# Trit1 tRNA dimethylallyltransferase in Mus musculus

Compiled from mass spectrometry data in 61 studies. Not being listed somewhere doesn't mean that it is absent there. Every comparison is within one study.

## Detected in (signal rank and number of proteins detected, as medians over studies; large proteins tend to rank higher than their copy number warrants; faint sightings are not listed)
• lung tumor | #1700 of 4400 (1 study)
• heart | #3400 of 6000 (1 study)
• brown adipose tissue | #3500 of 6000 (4 studies, 1600 to 5500)
• hippocampal neurons | #4100 of 8000 (1 study)
• adipose tissue | #3700 of 6500 (1 study)
• pancreas | #4200 of 7900 (1 study)
• embryonic stem cells | #3700 of 6200 (6 studies, 1100 to 5000)
• neural progenitor cells | #4100 of 6300 (1 study)
• embryonic fibroblasts | #4400 of 7300 (2 studies, 3800 to 5000)
• CD8+ T cells | #4600 of 7700 (3 studies, 3600 to 5100)
• ML-1 cells | #4400 of 7000 (1 study)
• B cells | #4500 of 7200 (2 studies, 4200 to 4700)
• CGR8 cells | #4100 of 6000 (1 study)
• liver | #4500 of 6500 (14 studies, middle half 3200 to 5000)
• NIH-3T3 cells | #4700 of 6800 (1 study)
• muscle stem cells | #4800 of 6900 (1 study)
• Th2 cells | #5000 of 7200 (1 study)
• BV-2 cells | #5300 of 8100 (1 study)
• microglia | #5100 of 7400 (3 studies, 4900 to 6200)
• IMG microglial cells | #5500 of 8100 (1 study)
• bone marrow-derived macrophages | #5400 of 7800 (1 study)
• kidney | #6400 of 11000 (1 study)
• spinal cord macrophages | #5800 of 8400 (1 study)
• cortical neurons | #5900 of 8600 (1 study)
• brain | #7300 of 11000 (1 study)

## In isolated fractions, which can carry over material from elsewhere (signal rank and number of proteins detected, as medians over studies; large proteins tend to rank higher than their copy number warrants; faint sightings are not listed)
• SCLC cells, extracellular vesicles | #510 of 2300 (1 study)
• embryonic stem cells, chromatin | #1800 of 7900 (1 study)

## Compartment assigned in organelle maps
• cytoplasm | liver

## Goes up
• TLR9 ligand added vs none, in wild-type B cells stimulated with anti-IgM and anti-CD40 — splenic CD23+ B cells from mice, purified and stimulated in vitro — 1.4× (n=4)
• TLR9 ligand added vs none, in Rock1 knockout B cells stimulated with anti-IgM and anti-CD40 — splenic CD23+ B cells from mice, purified and stimulated in vitro — 1.5× (n=4)
• CD3/CD28 activation for 48 h vs non-stimulated, empty vector — primary CD4+ T cells from mice transduced with an empty vector — 1.8× (n=4)
• Ssbp1 knockout vs control — ultrapure mitochondria isolated from hearts of 17-week-old mice — 2.8× (n=5)
• liver-specific Lonp1 knockout vs wild type — liver of mice — 2.8× (n=3)
• Ndufs4 knockout vs non-targeting control — allograft tumors of mouse melanoma cells grown in C57BL/6 mice — 1.4× (n=4)
• 24 h 2D culture of primary hepatocytes vs whole liver — primary hepatocytes isolated from liver of adult male C57BL/6NTac mice and 2D-cultured vs liver of adult male C57BL/6NTac mice — quantified only in Cultured 24 h (n=8)
• 4 weeks vs 1 week of age — spleen of C57BL/6J mice — 2.2× (n=10)
• cold (5 °C) vs thermoneutral (30 °C), 3 weeks — subcutaneous white adipose tissue of male C57BL/6J mice — 1.6× (n=5)

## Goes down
• activated vs naive — primary B cells from mouse lymph nodes — 1.9× (n=3)
• midostaurin (100 nM, 24 h) vs untreated — subcellular fractions of mouse Ba/F3 cells expressing FLT3-ITD in the juxtamembrane domain — 3.3× (n=3)
• Compound 27 Elovl1 inhibitor (7 days) vs vehicle — membrane fraction of bone marrow cells from INR leukemic mice co-cultured with bone marrow endothelial cells — 1.5× (n=3)
• high-fat diet vs normal chow diet — interscapular brown adipose tissue of mice — 1.4× (n=4)
• Ctu1 knockout vs control, both DMSO — mouse EPP2 pancreatic cancer cells with doxycycline-induced Cas9 — 1.6× (n=5)
• Elp3 knockout vs control, both DMSO — mouse EPP2 pancreatic cancer cells with doxycycline-induced Cas9 — 2.3× (n=5)
• Ctu1 knockout vs control, both with 50 nM rapamycin — mouse EPP2 pancreatic cancer cells with doxycycline-induced Cas9 — 1.5× (n=5)
• CCl4 vs olive oil control — liver of male C57BL/6 mice — 1.3× (n=3)
• cisplatin-treated alveolar lesions vs vehicle-treated central lesions — microdissected small cell lung cancer tumor areas from formalin-fixed lungs of RPF genetically engineered mice — quantified only in Vehicle (n=3)
• IgE, IL-4 and IL-33 vs untreated — cultured primary mouse mast cells — 1.7× (n=4)